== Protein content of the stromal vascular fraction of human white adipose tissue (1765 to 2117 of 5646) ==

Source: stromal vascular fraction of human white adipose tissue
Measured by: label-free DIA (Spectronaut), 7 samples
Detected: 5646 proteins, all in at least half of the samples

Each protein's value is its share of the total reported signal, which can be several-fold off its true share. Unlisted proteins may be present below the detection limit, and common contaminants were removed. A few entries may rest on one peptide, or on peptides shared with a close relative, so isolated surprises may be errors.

Ubiquitin-like domain-containing CTD phosphatase 1 (UBLCP1) [Q8WVY7]: 60 ppm; Vesicle-associated membrane protein 3 (VAMP3) [Q15836]: 59 ppm, found in 6 of 7; Ras-related protein Rab-5A (RAB5A) [P20339]: 59 ppm; V-type proton ATPase subunit E 1 (ATP6V1E1) [P36543]: 59 ppm; Alkyldihydroxyacetonephosphate synthase, peroxisomal (AGPS) [O00116]: 59 ppm; Leukocyte surface antigen CD47 (CD47) [Q08722]: 59 ppm; Protein NDRG1 (NDRG1) [Q92597]: 59 ppm; Neuropilin-1 (NRP1) [O14786]: 59 ppm; Nuclear migration protein nudC (NUDC) [Q9Y266]: 59 ppm; ATP-binding cassette sub-family A member 6 (ABCA6) [Q8N139]: 59 ppm; Probable non-functional immunoglobulin kappa variable 3-7 (IGKV3-7/IGKV3D-7/IGKV3-15) [A0A075B6H7]: 59 ppm; Voltage-gated potassium channel subunit beta-2 (KCNAB2) [Q13303]: 59 ppm; Sorting nexin-9 (SNX9) [Q9Y5X1]: 59 ppm; Allograft inflammatory factor 1 (AIF1) [P55008]: 59 ppm; cAMP-dependent protein kinase catalytic subunit alpha (PRKACA) [P17612]: 59 ppm; Actin-binding protein WASF2 (WASF2) [Q9Y6W5]: 59 ppm; ATP-binding cassette sub-family B member 6 (ABCB6) [Q9NP58]: 59 ppm; Inhibitor of nuclear factor kappa-B kinase-interacting protein (IKBIP) [Q70UQ0]: 59 ppm; Proteasome subunit alpha type-1 (PSMA1) [P25786]: 59 ppm; Phenylalanine--tRNA ligase beta subunit (FARSB) [Q9NSD9]: 58 ppm; CCHC-type zinc finger nucleic acid binding protein (CNBP) [P62633]: 58 ppm, found in 6 of 7; Methylosome protein WDR77 (WDR77) [Q9BQA1]: 58 ppm; Sorting nexin-12 (SNX12) [Q9UMY4]: 58 ppm; Corrinoid adenosyltransferase MMAB (MMAB) [Q96EY8]: 58 ppm; Arginase-1 (ARG1) [P05089]: 58 ppm; Major centromere autoantigen B (CENPB) [P07199]: 58 ppm.
Glutathione S-transferase theta-1 (GSTT1) [P30711]: 58 ppm; Farnesyl pyrophosphate synthase (FDPS) [P14324]: 58 ppm; Protein flightless-1 homolog (FLII) [Q13045]: 58 ppm; Eukaryotic translation initiation factor 3 subunit D (EIF3D) [O15371]: 58 ppm; Peptidyl-prolyl cis-trans isomerase E (PPIE) [Q9UNP9]: 58 ppm; Nicastrin (NCSTN) [Q92542]: 58 ppm; Lanosterol synthase (LSS) [P48449]: 58 ppm; COP9 signalosome complex subunit 2 (COPS2) [P61201]: 58 ppm; Ras-interacting protein 1 (RASIP1) [Q5U651]: 58 ppm; Serine/arginine-rich splicing factor 2 (SRSF2) [Q01130]: 58 ppm; Protein canopy homolog 3 (CNPY3) [Q9BT09]: 58 ppm; Cadherin-11 (CDH11) [P55287]: 58 ppm; Rootletin (CROCC) [Q5TZA2]: 58 ppm; Inactive C-alpha-formylglycine-generating enzyme 2 (SUMF2) [Q8NBJ7]: 58 ppm; Isoform of Q14839, DNA helicase (CHD4) [A0A2R8Y521]: 58 ppm; Sarcoplasmic/endoplasmic reticulum calcium ATPase 3 (ATP2A3) [Q93084]: 58 ppm; Signal transducer and activator of transcription 6 (STAT6) [P42226]: 58 ppm; Endoplasmic reticulum membrane adapter protein XK (XK) [P51811]: 58 ppm, found in 6 of 7; TBC domain-containing protein kinase-like protein (TBCK) [Q8TEA7]: 58 ppm; WASH complex subunit 4 (WASHC4) [Q2M389]: 58 ppm; Palmdelphin (PALMD) [Q9NP74]: 57 ppm; E3 ubiquitin-protein ligase RNF123 (RNF123) [Q5XPI4]: 57 ppm; Unconventional myosin-Va (MYO5A) [Q9Y4I1]: 57 ppm; Nucleoprotein TPR (TPR) [P12270]: 57 ppm; Transcription elongation regulator 1 (TCERG1) [O14776]: 57 ppm; Pro-cathepsin H (CTSH) [P09668]: 57 ppm.
Ubiquitin carboxyl-terminal hydrolase 7 (USP7) [Q93009]: 57 ppm; Mitochondrial 10-formyltetrahydrofolate dehydrogenase (ALDH1L2) [Q3SY69]: 57 ppm; Protein kish-A (TMEM167A) [Q8TBQ9]: 57 ppm; Coatomer subunit zeta-2 (COPZ2) [Q9P299]: 57 ppm; NADH dehydrogenase [ubiquinone] iron-sulfur protein 5 (NDUFS5) [O43920]: 57 ppm; Importin-7 (IPO7) [O95373]: 57 ppm; Transmembrane protein 205 (TMEM205) [Q6UW68]: 57 ppm; GDP-Man:Man(3)GlcNAc(2)-PP-Dol alpha-1,2-mannosyltransferase (ALG11) [Q2TAA5]: 57 ppm; Serine/threonine-protein kinase 10 (STK10) [O94804]: 57 ppm; Neutral cholesterol ester hydrolase 1 (NCEH1) [Q6PIU2]: 57 ppm; Coronin-7 (CORO7) [P57737]: 57 ppm; Multifunctional protein CAD (CAD) [P27708]: 57 ppm; 2'-5'-oligoadenylate synthase 2 (OAS2) [P29728]: 56 ppm; Platelet-derived growth factor receptor beta (PDGFRB) [P09619]: 56 ppm; Chaperone Ric-8A (RIC8A) [Q9NPQ8]: 56 ppm; [Pyruvate dehydrogenase (acetyl-transferring)] kinase isozyme 3, mitochondrial (PDK3) [Q15120]: 56 ppm; Ectonucleoside triphosphate diphosphohydrolase 1 (ENTPD1) [P49961]: 56 ppm; Lysosomal dipeptide transporter MFSD1 (MFSD1) [Q9H3U5]: 56 ppm, found in 6 of 7; Cell division cycle and apoptosis regulator protein 1 (CCAR1) [Q8IX12]: 56 ppm; NADH dehydrogenase [ubiquinone] 1 alpha subcomplex subunit 7 (NDUFA7) [O95182]: 56 ppm; ADP-ribosylation factor-like protein 8B (ARL8B) [Q9NVJ2]: 56 ppm; Laminin subunit alpha-4 (LAMA4) [Q16363]: 56 ppm; NADH dehydrogenase [ubiquinone] 1 beta subcomplex subunit 6 (NDUFB6) [O95139]: 56 ppm; Histone H3.2 (H3C15) [Q71DI3]: 56 ppm, found in 6 of 7; Cleavage and polyadenylation specificity factor subunit 5 (NUDT21) [O43809]: 56 ppm; Bifunctional glutamate/proline--tRNA ligase (EPRS1) [P07814]: 56 ppm.
Dual specificity protein phosphatase 3 (DUSP3) [P51452]: 56 ppm; Very long chain fatty acid elongase 5 (ELOVL5) [Q9NYP7]: 56 ppm, found in 6 of 7; Translin-associated protein X (TSNAX) [Q99598]: 56 ppm; Glycerophosphocholine phosphodiesterase GPCPD1 (GPCPD1) [Q9NPB8]: 56 ppm, found in 6 of 7; Immunoglobulin kappa variable 3D-11 (IGKV3D-11/IGKV3-11) [A0A0A0MRZ8]: 56 ppm, found in 6 of 7; m7GpppX diphosphatase (DCPS) [Q96C86]: 56 ppm; Non-histone chromosomal protein HMG-17 (HMGN2) [P05204]: 56 ppm; Hexokinase-3 (HK3) [P52790]: 56 ppm; Regulator of G-protein signaling 19 (RGS19) [P49795]: 56 ppm; Isoform of Q7L014, RNA helicase (DDX46) [A0A0C4DG89]: 56 ppm; NADH dehydrogenase [ubiquinone] 1 alpha subcomplex subunit 12 (NDUFA12) [Q9UI09]: 55 ppm; Pinin (PNN) [Q9H307]: 55 ppm; Atypical kinase COQ8A, mitochondrial (COQ8A) [Q8NI60]: 55 ppm; Protein S100-A16 (S100A16) [Q96FQ6]: 55 ppm; Serine/threonine-protein phosphatase 2A 55 kDa regulatory subunit B alpha isoform (PPP2R2A) [P63151]: 55 ppm; Putative phospholipase B-like 2 (PLBD2) [Q8NHP8]: 55 ppm; Inactive tyrosine-protein kinase PEAK1 (PEAK1) [Q9H792]: 55 ppm; RNA-binding protein 14 (RBM14) [Q96PK6]: 55 ppm; Tyrosine-protein phosphatase non-receptor type 11 (PTPN11) [Q06124]: 55 ppm; Putative lipid scramblase CLPTM1 (CLPTM1) [O96005]: 55 ppm; NADH dehydrogenase [ubiquinone] 1 beta subcomplex subunit 9 (NDUFB9) [Q9Y6M9]: 55 ppm; Serine/threonine-protein kinase WNK1 (WNK1) [Q9H4A3]: 55 ppm; Bifunctional coenzyme A synthase (COASY) [Q13057]: 55 ppm; Leucine-rich repeat-containing protein 47 (LRRC47) [Q8N1G4]: 55 ppm; Receptor expression-enhancing protein 5 (REEP5) [Q00765]: 55 ppm; Unconventional myosin-XVIIIa (MYO18A) [Q92614]: 55 ppm.
Cation-dependent mannose-6-phosphate receptor (M6PR) [P20645]: 55 ppm; Carnitine O-acetyltransferase (CRAT) [P43155]: 55 ppm; Periostin (POSTN) [Q15063]: 55 ppm, found in 6 of 7; DNA topoisomerase 2-beta (TOP2B) [Q02880]: 55 ppm; Fibulin-2 (FBLN2) [P98095]: 55 ppm; Small ribosomal subunit protein uS19 (RPS15) [P62841]: 55 ppm; Protein disulfide isomerase CRELD1 (CRELD1) [Q96HD1]: 55 ppm; Pleckstrin homology domain-containing family F member 2 (PLEKHF2) [Q9H8W4]: 55 ppm; Guanine nucleotide-binding protein G(i) subunit alpha-3 (GNAI3) [P08754]: 55 ppm; Isoform of P00736, Complement subcomponent C1r (C1R) [A0A3B3ISR2]: 55 ppm; Superkiller complex protein 8 (SKIC8) [Q9GZS3]: 55 ppm; Pyruvate dehydrogenase phosphatase regulatory subunit, mitochondrial (PDPR) [Q8NCN5]: 54 ppm; Integrin alpha-X (ITGAX) [P20702]: 54 ppm; FACT complex subunit SSRP1 (SSRP1) [Q08945]: 54 ppm; Endoplasmic reticulum metallopeptidase 1 (ERMP1) [Q7Z2K6]: 54 ppm; Dystrophin (DMD) [P11532]: 54 ppm; Mitogen-activated protein kinase 14 (MAPK14) [Q16539]: 54 ppm; Eukaryotic translation initiation factor 4H (EIF4H) [Q15056]: 54 ppm; Echinoderm microtubule-associated protein-like 3 (EML3) [Q32P44]: 54 ppm; Triokinase/FMN cyclase (TKFC) [Q3LXA3]: 54 ppm; Tyrosine-protein kinase Yes (YES1) [P07947]: 54 ppm; mRNA turnover protein 4 homolog (MRTO4) [Q9UKD2]: 54 ppm, found in 6 of 7; Transcription factor JunB (JUNB) [P17275]: 54 ppm; Protein arginine N-methyltransferase 1 (PRMT1) [Q99873]: 54 ppm, found in 6 of 7; Lysosomal acid glucosylceramidase (GBA1) [P04062]: 54 ppm; Ribose-phosphate pyrophosphokinase 1 (PRPS1) [P60891]: 54 ppm.
Protein unc-13 homolog D (UNC13D) [Q70J99]: 54 ppm; E3 UFM1-protein ligase 1 (UFL1) [O94874]: 54 ppm; Coronin-1C (CORO1C) [Q9ULV4]: 54 ppm; Alpha-1-antichymotrypsin (SERPINA3) [P01011]: 54 ppm; Mesencephalic astrocyte-derived neurotrophic factor (MANF) [P55145]: 54 ppm; taurus) hypothetical protein (ENSEMBL:ENSBTAP00000013050): 54 ppm, found in 6 of 7; Probable ATP-dependent RNA helicase DDX23 (DDX23) [Q9BUQ8]: 54 ppm; Rab-like protein 3 (RABL3) [Q5HYI8]: 54 ppm; Synaptogyrin-1 (SYNGR1) [O43759]: 54 ppm, found in 6 of 7; HLA class I histocompatibility antigen, C alpha chain (HLA-C) [P10321]: 53 ppm; Beta-galactosidase (GLB1) [P16278]: 53 ppm; Heat shock protein 75 kDa, mitochondrial (TRAP1) [Q12931]: 53 ppm; Nexilin (NEXN) [Q0ZGT2]: 53 ppm; Rab proteins geranylgeranyltransferase component A 1 (CHM) [P24386]: 53 ppm, found in 6 of 7; GTPase IMAP family member 7 (GIMAP7) [Q8NHV1]: 53 ppm; Endophilin-B2 (SH3GLB2) [Q9NR46]: 53 ppm; Myotrophin (MTPN) [P58546]: 53 ppm; Copine-2 (CPNE2) [Q96FN4]: 53 ppm; Myosin light chain kinase, smooth muscle (MYLK) [Q15746]: 53 ppm; Torsin-1A-interacting protein 1 (TOR1AIP1) [Q5JTV8]: 53 ppm; Nesprin-1 (SYNE1) [Q8NF91]: 53 ppm; WD40 repeat-containing protein SMU1 (SMU1) [Q2TAY7]: 53 ppm; Urea transporter 1 (SLC14A1) [Q13336]: 53 ppm; E3 ubiquitin-protein ligase HUWE1 (HUWE1) [Q7Z6Z7]: 53 ppm; Prostaglandin reductase 1 (PTGR1) [Q14914]: 53 ppm; Polypyrimidine tract-binding protein 3 (PTBP3) [O95758]: 53 ppm.
Transmembrane 9 superfamily member 4 (TM9SF4) [Q92544]: 53 ppm; Exocyst complex component 3 (EXOC3) [O60645]: 53 ppm; Heat shock factor-binding protein 1 (HSBP1) [O75506]: 53 ppm; Hypoxanthine-guanine phosphoribosyltransferase (HPRT1) [P00492]: 53 ppm; Intermembrane lipid transfer protein VPS13C (VPS13C) [Q709C8]: 53 ppm; Telomerase RNA component interacting RNase (TRIR) [Q9BQ61]: 53 ppm; Ubiquinone biosynthesis protein COQ9, mitochondrial (COQ9) [O75208]: 53 ppm; Actin-related protein 2/3 complex subunit 1A (ENSG00000284292) [A0A1W2PNV4]: 53 ppm; TBC1 domain family member 9B (TBC1D9B) [Q66K14]: 53 ppm; AP-3 complex subunit delta-1 (AP3D1) [O14617]: 53 ppm; RanBP-type and C3HC4-type zinc finger-containing protein 1 (RBCK1) [Q9BYM8]: 53 ppm; Band 4.1-like protein 1 (EPB41L1) [Q9H4G0]: 53 ppm; Uveal autoantigen with coiled-coil domains and ankyrin repeats (UACA) [Q9BZF9]: 53 ppm; Nuclear factor NF-kappa-B p105 subunit (NFKB1) [P19838]: 53 ppm; Nuclear pore complex protein Nup93 (NUP93) [Q8N1F7]: 53 ppm; Mitogen-activated protein kinase 1 (MAPK1) [P28482]: 52 ppm; Protein SGT1 homolog (SUGT1) [Q9Y2Z0]: 52 ppm; Sepiapterin reductase (SPR) [P35270]: 52 ppm; Na(+)/H(+) exchange regulatory cofactor NHE-RF1 (NHERF1) [O14745]: 52 ppm; DnaJ homolog subfamily C member 9 (DNAJC9) [Q8WXX5]: 52 ppm; Quinone oxidoreductase PIG3 (TP53I3) [Q53FA7]: 52 ppm; Protein O-GlcNAcase (OGA) [O60502]: 52 ppm; E3 ubiquitin-protein ligase UBR4 (UBR4) [Q5T4S7]: 52 ppm; Fatty acid CoA ligase Acsl3 (ACSL3) [O95573]: 52 ppm; Anoctamin-6 (ANO6) [Q4KMQ2]: 52 ppm; SUMO-activating enzyme subunit 1 (SAE1) [Q9UBE0]: 52 ppm.
Double-strand break repair protein MRE11 (MRE11) [P49959]: 52 ppm; Isobutyryl-CoA dehydrogenase, mitochondrial (ACAD8) [Q9UKU7]: 52 ppm; Ras-related protein Rab-13 (RAB13) [P51153]: 52 ppm; Dedicator of cytokinesis protein 11 (DOCK11) [Q5JSL3]: 52 ppm; Tubulin beta-6 chain (TUBB6) [Q9BUF5]: 52 ppm; ERI1 exoribonuclease 3 (ERI3) [O43414]: 52 ppm; Aldehyde dehydrogenase family 3 member B1 (ALDH3B1) [P43353]: 52 ppm; Serine/arginine-rich splicing factor 9 (SRSF9) [Q13242]: 52 ppm; Oxysterol-binding protein 1 (OSBP) [P22059]: 52 ppm; RNA-binding protein 12 (RBM12) [Q9NTZ6]: 52 ppm; Gamma-glutamyl hydrolase (GGH) [Q92820]: 52 ppm; MYG1 exonuclease (MYG1) [Q9HB07]: 52 ppm; ATP-dependent RNA helicase DDX39A (DDX39A) [O00148]: 51 ppm; Mannan-binding lectin serine protease 1 (MASP1) [P48740]: 51 ppm; Angiotensin-converting enzyme (ACE) [P12821]: 51 ppm; Inositol 1,4,5-triphosphate receptor associated 2 (IRAG2) [Q12912]: 51 ppm, found in 6 of 7; Large proline-rich protein BAG6 (BAG6) [P46379]: 51 ppm; Echinoderm microtubule-associated protein-like 4 (EML4) [Q9HC35]: 51 ppm; Mitotic spindle assembly checkpoint protein MAD1 (MAD1L1) [Q9Y6D9]: 51 ppm; Histone H3-7 (H3-7) [Q5TEC6]: 51 ppm; Regulator of chromosome condensation (RCC1) [P18754]: 51 ppm; MOB kinase activator 1B (MOB1B) [Q7L9L4]: 51 ppm; Neutral amino acid transporter B(0) (SLC1A5) [Q15758]: 51 ppm; Bone marrow proteoglycan (PRG2) [P13727]: 51 ppm, found in 6 of 7; Immunoglobulin heavy constant alpha 1 (IGHA1) [P01876]: 51 ppm, found in 6 of 7; Eukaryotic translation initiation factor 1A, Y-chromosomal (EIF1AY) [O14602]: 51 ppm.
Phosphoribosylformylglycinamidine synthase (PFAS) [O15067]: 51 ppm; V-type proton ATPase 116 kDa subunit a 1 (ATP6V0A1) [Q93050]: 51 ppm; Small VCP/p97-interacting protein (SVIP) [Q8NHG7]: 51 ppm; Small ribosomal subunit protein uS14 (RPS29) [P62273]: 51 ppm, found in 6 of 7; Aldo-keto reductase family 1 member C3 (AKR1C3) [P42330]: 51 ppm; Catechol O-methyltransferase (COMT) [P21964]: 51 ppm; Inter-alpha-trypsin inhibitor heavy chain H1 (ITIH1) [P19827]: 51 ppm; Dynamin-like GTPase OPA1, mitochondrial (OPA1) [O60313]: 51 ppm; Engulfment and cell motility protein 2 (ELMO2) [Q96JJ3]: 51 ppm; MICOS complex subunit MIC26 (APOO) [Q9BUR5]: 51 ppm; Ras-related protein Rab-8B (RAB8B) [Q92930]: 51 ppm; Sterol 26-hydroxylase, mitochondrial (CYP27A1) [Q02318]: 51 ppm; DNA topoisomerase 1 (TOP1) [P11387]: 51 ppm; Paxillin (PXN) [P49023]: 51 ppm; Serrate RNA effector molecule homolog (SRRT) [Q9BXP5]: 51 ppm; Ficolin-1 (FCN1) [O00602]: 51 ppm, found in 6 of 7; Histone deacetylase complex subunit SAP18 (SAP18) [O00422]: 50 ppm; Dual serine/threonine and tyrosine protein kinase (DSTYK) [Q6XUX3]: 50 ppm, found in 6 of 7; Peptidyl-prolyl cis-trans isomerase FKBP5 (FKBP5) [Q13451]: 50 ppm; CB1 cannabinoid receptor-interacting protein 1 (CNRIP1) [Q96F85]: 50 ppm; Lysosomal alpha-glucosidase (GAA) [P10253]: 50 ppm; EH domain-containing protein 3 (EHD3) [Q9NZN3]: 50 ppm; Alpha-2-macroglobulin receptor-associated protein (LRPAP1) [P30533]: 50 ppm; Prostacyclin synthase (PTGIS) [Q16647]: 50 ppm; Transcription factor A, mitochondrial (TFAM) [Q00059]: 50 ppm; Phospholipid-transporting ATPase IF (ATP11B) [Q9Y2G3]: 50 ppm.
Etoposide-induced protein 2.4 homolog (EI24) [O14681]: 50 ppm; LIM and senescent cell antigen-like-containing domain protein 2 (LIMS2) [Q7Z4I7]: 50 ppm, found in 6 of 7; H/ACA ribonucleoprotein complex subunit DKC1 (DKC1) [O60832]: 50 ppm; Alpha-2-HS-glycoprotein (AHSG) [P02765]: 50 ppm; Mitochondrial-processing peptidase subunit alpha (PMPCA) [Q10713]: 50 ppm; Protein O-glucosyltransferase 3 (POGLUT3) [Q7Z4H8]: 50 ppm; Olfactomedin-4 (OLFM4) [Q6UX06]: 50 ppm, found in 6 of 7; 1-phosphatidylinositol 4,5-bisphosphate phosphodiesterase gamma-2 (PLCG2) [P16885]: 50 ppm; Protein deacetylase HDAC6 (HDAC6) [Q9UBN7]: 50 ppm, found in 6 of 7; Myosin light chain 4 (MYL4) [P12829]: 50 ppm; Ubiquitin-like modifier-activating enzyme 6 (UBA6) [A0AVT1]: 50 ppm; ADP-dependent glucokinase (ADPGK) [Q9BRR6]: 50 ppm; 2-oxoisovalerate dehydrogenase subunit beta, mitochondrial (BCKDHB) [P21953]: 50 ppm, found in 6 of 7; Isocitrate dehydrogenase [NAD] subunit gamma, mitochondrial (IDH3G) [P51553]: 50 ppm; Serine palmitoyltransferase 1 (SPTLC1) [O15269]: 50 ppm; Vasorin (VASN) [Q6EMK4]: 50 ppm; Glutamate--cysteine ligase regulatory subunit (GCLM) [P48507]: 50 ppm; Fibulin-5 (FBLN5) [Q9UBX5]: 50 ppm; Epidermal growth factor receptor (EGFR) [P00533]: 50 ppm; RNA-binding protein 8A (RBM8A) [Q9Y5S9]: 50 ppm; D-glutamate cyclase, mitochondrial (DGLUCY) [Q7Z3D6]: 50 ppm, found in 6 of 7; Synaptotagmin-like protein 4 (SYTL4) [Q96C24]: 50 ppm; BOS complex subunit NCLN (NCLN) [Q969V3]: 49 ppm; Serine hydrolase BPHL (BPHL) [Q86WA6]: 49 ppm; Stabilin-1 (STAB1) [Q9NY15]: 49 ppm; Dedicator of cytokinesis protein 9 (DOCK9) [Q9BZ29]: 49 ppm.
Multimerin-1 (MMRN1) [Q13201]: 49 ppm; ADP-sugar pyrophosphatase (NUDT5) [Q9UKK9]: 49 ppm; Collagen alpha-1(XII) chain (COL12A1) [Q99715]: 49 ppm; Unconventional myosin-VI (MYO6) [Q9UM54]: 49 ppm; Toll-interacting protein (TOLLIP) [Q9H0E2]: 49 ppm; Glucocorticoid receptor (NR3C1) [P04150]: 49 ppm; SH2/SH3 adapter protein NCK1 (NCK1) [P16333]: 49 ppm; Polyunsaturated fatty acid 5-lipoxygenase (ALOX5) [P09917]: 49 ppm; Elastin (ELN) [P15502]: 49 ppm, found in 6 of 7; Tensin-2 (TNS2) [Q63HR2]: 49 ppm; KN motif and ankyrin repeat domain-containing protein 3 (KANK3) [Q6NY19]: 49 ppm; Apoptosis inhibitor 5 (API5) [Q9BZZ5]: 49 ppm; Insulin-like growth factor-binding protein 5 (IGFBP5) [P24593]: 49 ppm, found in 6 of 7; ADP-ribose glycohydrolase MACROD1 (MACROD1) [Q9BQ69]: 49 ppm, found in 6 of 7; Translational activator of cytochrome c oxidase 1 (TACO1) [Q9BSH4]: 49 ppm; Vacuolar protein sorting-associated protein 37C (VPS37C) [A5D8V6]: 49 ppm, found in 6 of 7; Protein argonaute-2 (AGO2) [Q9UKV8]: 49 ppm; Guanine nucleotide exchange factor MSS4 (RABIF) [P47224]: 49 ppm, found in 6 of 7; COMM domain-containing protein 1 (COMMD1) [Q8N668]: 49 ppm; Constitutive coactivator of PPAR-gamma-like protein 1 (FAM120A) [Q9NZB2]: 49 ppm; Zinc finger Ran-binding domain-containing protein 2 (ZRANB2) [O95218]: 49 ppm; GTPase-activating protein and VPS9 domain-containing protein 1 (GAPVD1) [Q14C86]: 49 ppm; Mitochondrial amidoxime reducing component 2 (MTARC2) [Q969Z3]: 49 ppm, found in 6 of 7; Protein-lysine 6-oxidase (LOX) [P28300]: 49 ppm, found in 6 of 7; Serine/threonine-protein phosphatase PGAM5, mitochondrial (PGAM5) [Q96HS1]: 49 ppm; Ribosomal protein S6 kinase alpha-3 (RPS6KA3) [P51812]: 49 ppm.
Muscle, skeletal receptor tyrosine-protein kinase (MUSK/TIE1/TEK) [O15146]: 49 ppm, found in 6 of 7; G protein-coupled receptor kinase 3 (GRK3) [P35626]: 49 ppm; taurus) 81 kDa protein (ENSEMBL:ENSBTAP00000006074): 49 ppm; Dehydrogenase/reductase SDR family member 4 (DHRS4) [Q9BTZ2]: 49 ppm; Argininosuccinate lyase (ASL) [P04424]: 49 ppm; SYNJ2BP-COX16 readthrough, Cytochrome c oxidase assembly protein COX16 homolog, mitochondrial (SYNJ2BP-COX16) [A0A087WYV9]: 49 ppm; Arginine and glutamate-rich protein 1 (ARGLU1) [Q9NWB6]: 49 ppm; Phosphatidylinositol 5-phosphate 4-kinase type-2 alpha (PIP4K2A) [P48426]: 49 ppm; Solute carrier family 2, facilitated glucose transporter member 3 (SLC2A3) [P11169]: 49 ppm; Metaxin-2 (MTX2) [O75431]: 49 ppm; Fibromodulin (FMOD) [Q06828]: 49 ppm, found in 6 of 7; Alpha-1B-glycoprotein (A1BG) [P04217]: 48 ppm; Presequence protease, mitochondrial (PITRM1) [Q5JRX3]: 48 ppm; Ectonucleotide pyrophosphatase/phosphodiesterase family member 1 (ENPP1) [P22413]: 48 ppm; Transmembrane protein 126A (TMEM126A) [Q9H061]: 48 ppm; cAMP-dependent protein kinase catalytic subunit beta (PRKACB) [P22694]: 48 ppm, found in 6 of 7; Glutaminase kidney isoform, mitochondrial (GLS) [O94925]: 48 ppm; Vacuolar protein sorting-associated protein 16 homolog (VPS16) [Q9H269]: 48 ppm; Cyclin-dependent kinase 11B (CDK11B) [P21127]: 48 ppm; Evolutionarily conserved signaling intermediate in Toll pathway, mitochondrial (ECSIT) [Q9BQ95]: 48 ppm, found in 6 of 7; Mitochondrial proton/calcium exchanger protein (LETM1) [O95202]: 48 ppm; Sodium/potassium-transporting ATPase subunit beta-1 (ATP1B1) [P05026]: 48 ppm; Serine/threonine-protein kinase OSR1 (OXSR1) [O95747]: 48 ppm; Calcium/calmodulin-dependent protein kinase type 1D (CAMK1D) [Q8IU85]: 48 ppm; Long-chain-fatty-acid--CoA ligase 4 (ACSL4) [O60488]: 48 ppm; Exocyst complex component 1 (EXOC1) [Q9NV70]: 48 ppm.
Gamma-soluble NSF attachment protein (NAPG) [Q99747]: 48 ppm; (3R)-3-hydroxyacyl-CoA dehydrogenase (HSD17B8) [Q92506]: 48 ppm, found in 6 of 7; DCC-interacting protein 13-beta (APPL2) [Q8NEU8]: 48 ppm; Tight junction protein 1 (TJP1) [Q07157]: 48 ppm; DNA repair protein RAD50 (RAD50) [Q92878]: 47 ppm; BPTF-associated chromatin complex component 1 (BACC1) [Q8IXM2]: 47 ppm, found in 6 of 7; Cleavage and polyadenylation specificity factor subunit 1 (CPSF1) [Q10570]: 47 ppm; Phosphatidate phosphatase LPIN1 (LPIN1) [Q14693]: 47 ppm, found in 6 of 7; Complement component C1q receptor (CD93) [Q9NPY3]: 47 ppm, found in 6 of 7; Guanine nucleotide-binding protein subunit beta-4 (GNB4) [Q9HAV0]: 47 ppm; Protein S100-A6 (S100A6) [P06703]: 47 ppm; Glutathione synthetase (GSS) [P48637]: 47 ppm; Exportin-7 (XPO7) [Q9UIA9]: 47 ppm; Large ribosomal subunit protein eL42 (RPL36A) [P83881]: 47 ppm; Far upstream element-binding protein 3 (FUBP3) [Q96I24]: 47 ppm; Putative neutrophil cytosol factor 1B (NCF1B/NCF1C/NCF1) [A6NI72]: 47 ppm; Peroxisomal ATPase PEX1 (PEX1) [O43933]: 47 ppm; Protein phosphatase methylesterase 1 (PPME1) [Q9Y570]: 47 ppm; Engulfment and cell motility protein 1 (ELMO1) [Q92556]: 47 ppm; Aminoacyl tRNA synthase complex-interacting multifunctional protein 1 (AIMP1) [Q12904]: 47 ppm; Ferroportin (SLC40A1) [Q9NP59]: 47 ppm; CCR4-NOT transcription complex subunit 1 (CNOT1) [A5YKK6]: 47 ppm; Vacuolar protein-sorting-associated protein 36 (VPS36) [Q86VN1]: 47 ppm; 26S proteasome non-ATPase regulatory subunit 9 (PSMD9) [O00233]: 47 ppm; Ubiquitin-conjugating enzyme E2 K (UBE2K) [P61086]: 47 ppm; Thioredoxin, mitochondrial (TXN2) [Q99757]: 47 ppm, found in 6 of 7.
Acyl-CoA synthetase short-chain family member 3, mitochondrial (ACSS3) [Q9H6R3]: 47 ppm; Proteasome subunit beta type-5 (PSMB5) [P28074]: 47 ppm; Dynactin subunit 1 (DCTN1) [Q14203]: 47 ppm; Neutrophil collagenase (MMP8) [P22894]: 47 ppm; Eukaryotic translation initiation factor 3 subunit L (EIF3L) [Q9Y262]: 47 ppm; Transferrin receptor protein 1 (TFRC) [P02786]: 47 ppm; WD repeat-containing protein 91 (WDR91) [A4D1P6]: 47 ppm; Phosphoribosyl pyrophosphate synthase-associated protein 1 (PRPSAP1) [Q14558]: 47 ppm; Golgi reassembly-stacking protein 2 (GORASP2) [Q9H8Y8]: 47 ppm; Delta-sarcoglycan (SGCD) [Q92629]: 47 ppm; Ras GTPase-activating-like protein IQGAP2 (IQGAP2) [Q13576]: 47 ppm; SAP domain-containing ribonucleoprotein (SARNP) [P82979]: 47 ppm; Poly(U)-binding-splicing factor PUF60 (PUF60) [Q9UHX1]: 47 ppm; Probable glutathione peroxidase 8 (GPX8) [Q8TED1]: 47 ppm; Thymocyte nuclear protein 1 (THYN1) [Q9P016]: 47 ppm, found in 6 of 7.